**ECHDC3 Enoyl-CoA hydratase domain containing 3, Oryctolagus cuniculus**

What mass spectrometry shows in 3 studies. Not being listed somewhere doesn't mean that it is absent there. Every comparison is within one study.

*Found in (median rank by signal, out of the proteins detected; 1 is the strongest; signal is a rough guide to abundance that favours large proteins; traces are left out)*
- liver (Oryctolagus cuniculus with Rabbit haemorrhagic disease virus) — rank 510 of 1200 (1 study)
- liver — rank 500 of 970 (2 studies, 490 to 520)
- heart left ventricle — rank 1100 of 4300 (1 study)